# dapD (2,3,4,5-tetrahydropyridine-2,6-dicarboxylate N-succinyltransferase), Escherichia coli

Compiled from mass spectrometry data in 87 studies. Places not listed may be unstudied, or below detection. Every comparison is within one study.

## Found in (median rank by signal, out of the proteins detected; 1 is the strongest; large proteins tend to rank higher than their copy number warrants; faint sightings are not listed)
- cultured cells (Escherichia coli with Piromyces finnis)  rank 130 of 1600 (1 study)
- cultured cells (Escherichia coli with Eggerthella lenta)  rank 120 of 1300 (1 study)
- cultured cells  rank 140 of 1600 (72 studies, middle half 110 to 210)
- cultured cells (Escherichia coli with Escherichia virus T7)  rank 200 of 2700 (1 study)
- adhered cells  rank 160 of 1000 (1 study)
- cultured cells (Escherichia coli with Escherichia phage hildybeyeler)  rank 300 of 2400 (1 study)
- biofilm  rank 320 of 2100 (2 studies, 280 to 360)
- biofilm (Proteus mirabilis with Escherichia coli)  rank 730 of 5300 (1 study)
- biofilm (Proteus mirabilis with Escherichia coli with Enterococcus faecalis)  rank 770 of 5700 (1 study)
- SNU-C5 cells (Homo sapiens with Escherichia coli)  rank 4600 of 9100 (1 study)

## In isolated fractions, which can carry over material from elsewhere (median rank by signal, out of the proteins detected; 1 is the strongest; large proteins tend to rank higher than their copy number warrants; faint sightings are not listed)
- cultured cells, soluble fraction  rank 88 of 2100 (1 study)
- culture medium (Escherichia phage lambda with Escherichia coli)  rank 120 of 1500 (1 study)
- cultured cells, cell surface  rank 120 of 700 (1 study)
- cultured cells, insoluble fraction  rank 210 of 2000 (2 studies, 160 to 270)
- cultured cells, inclusion bodies  rank 180 of 1100 (1 study)
- cultured cells, 20S particles  rank 190 of 1100 (1 study)
- cultured cells, Tris-soluble fraction  rank 170 of 830 (1 study)
- cultured cells, 30S ribosomal particles  rank 240 of 1000 (1 study)
- cultured cells, OOPS interphase  rank 280 of 1100 (1 study)
- cultured cells, protein aggregates  rank 420 of 2400 (1 study)
- cultured cells, soluble high molecular weight fraction  rank 400 of 1800 (1 study)

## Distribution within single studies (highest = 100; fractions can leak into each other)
- fractions of cultured cells: membrane vesicles, gradient fraction 8 100, membrane vesicles 97, membrane vesicles, gradient fraction 10 89, membrane vesicles, gradient fraction 7 77, down to membrane vesicles, gradient fraction 3 52
- fractions of cultured cells: Tris-soluble fraction 100

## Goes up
- hfq deletion vs wild type — Escherichia coli K-12 MG1655 cells grown in Gutnick minimal medium and nitrogen-starved for 24 h — 1.7× (n=3)
- evolved K4Me1 vs K4e parental strain, during mevalonate production — engineered formatotrophic Escherichia coli K4 strains carrying the mevalonate pathway plasmid — 1.5× (n=4)
- EPEC-0 infection (2 h) vs uninfected — human SNU-C5 colorectal cancer cells — 6.7× (n=2)
- EPEC-1 infection (2 h) vs uninfected — human SNU-C5 colorectal cancer cells — 36× (n=2)
- EPEC-2 infection (2 h) vs uninfected — human SNU-C5 colorectal cancer cells — 30× (n=2)
- EPEC-1 TirAA infection (2 h) vs uninfected — human SNU-C5 colorectal cancer cells — 45× (n=2)

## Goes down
- norvaline added vs no addition, editing-deficient IleRS with clpB deletion — Escherichia coli K-12 cells — 1.9× (n=4)
- norvaline added vs no addition, editing-deficient IleRS — Escherichia coli K-12 cells — 1.9× (n=4)
- 90 min outgrowth vs stationary phase (0 min) — Escherichia coli K-12 cells growing in LB — 1.5× (n=2)
- sdsR deletion vs wild type — Escherichia coli K-12 MG1655 cells grown in Gutnick minimal medium and nitrogen-starved for 24 h — 1.3× (n=3)
- 5x rnpA49 amplification vs rnpA49 parent, both at 40 C — Escherichia coli K-12 MG1655 cultures — 1.3× (n=2)
- glucose plus casamino acids vs glucose only, wild type — Escherichia coli BW25113 cells grown in M9 minimal medium — 1.5× (n=3)

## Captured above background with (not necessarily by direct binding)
- PL10 probe enrichment vs DMSO — probe-labelled proteins enriched from live Escherichia coli K12 ΔpdxJ cells — 3.2× (n=3)